Macaca mulatta CRISP3 Cysteine rich secretory protein 3

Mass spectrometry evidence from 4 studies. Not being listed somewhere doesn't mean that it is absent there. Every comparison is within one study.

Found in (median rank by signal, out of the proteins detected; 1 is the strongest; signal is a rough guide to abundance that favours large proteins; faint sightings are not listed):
* seminal plasma [#99 of 1600 (1 study)]
* lung [#1000 of 6200 (1 study)]
* fallopian tube [#1200 of 6400 (1 study)]
* cerebrospinal fluid [#510 of 750 (1 study)]
* femoral vein [#1200 of 3300 (1 study)]
* spleen [#1800 of 6400 (1 study)]
* carotid artery [#2500 of 4500 (1 study)]
* thyroid gland [#2700 of 5000 (1 study)]
* thymus [#3600 of 6800 (1 study)]

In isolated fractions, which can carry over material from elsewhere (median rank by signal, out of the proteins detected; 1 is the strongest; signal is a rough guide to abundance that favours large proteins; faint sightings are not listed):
* amniotic fluid, depleted of abundant proteins [#130 of 1300 (1 study)]

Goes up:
* gestation day 110 vs day 85 [albumin-depleted amniotic fluid from pregnant rhesus macaques]: 1.5-fold (n=7)
* gestation day 135 vs day 85 [albumin-depleted amniotic fluid from pregnant rhesus macaques]: 2-fold (n=7)